## jbts-14 – Transmembrane protein 237 homolog in Caenorhabditis elegans

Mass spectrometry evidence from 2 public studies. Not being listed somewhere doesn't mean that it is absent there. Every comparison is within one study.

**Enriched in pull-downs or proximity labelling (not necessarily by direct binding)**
• streptavidin pull-downs from whole-worm lysates of Caenorhabditis elegans | SUTU-7::TurboID pull-down vs rab-3 promoter TurboID control pull-down | 18x (n=3)
• streptavidin pull-downs of biotinylated proteins from whole L4/young adult Caenorhabditis elegans MP3 strain | SUTU-7::TurboID pull-down vs SEC-61.B TurboID control | 10x (n=3)
• streptavidin pull-downs of biotinylated proteins from whole L4/young adult Caenorhabditis elegans MP3 strain | SUTU-7::TurboID pull-down in maco-1 mutant vs SEC-61.B TurboID control | 17x (n=3)